## Felis catus UBA1, Ubiquitin-like modifier-activating enzyme 1 [M3VWK3]

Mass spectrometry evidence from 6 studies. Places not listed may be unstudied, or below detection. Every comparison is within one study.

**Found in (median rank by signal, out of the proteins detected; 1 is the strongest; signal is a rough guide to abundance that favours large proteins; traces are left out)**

renal medulla | #90 of 2400 (1 study)
renal cortex | #95 of 2600 (1 study)
oocytes | #220 of 3200 (1 study)
brain | #180 of 1300 (1 study)
heart | #310 of 530 (1 study)
skeletal muscle | #680 of 2100 (1 study)
connective tissue | #670 of 1800 (1 study)
blood serum | #750 of 1600 (1 study)